AK2 (Adenylate kinase 2, mitochondrial), Chlorocebus sabaeus

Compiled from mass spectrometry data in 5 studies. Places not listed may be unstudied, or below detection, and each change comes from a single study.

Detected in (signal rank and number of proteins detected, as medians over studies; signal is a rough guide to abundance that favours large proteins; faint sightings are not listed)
Vero E6 cells | no. 330 of 5100 (2 studies, 280 to 390)
COS-7 cells | no. 530 of 7900 (1 study)
Vero E6 cells (Chlorocebus sabaeus with Severe acute respiratory syndrome coronavirus 2) | no. 450 of 4300 (4 studies, 190 to 750)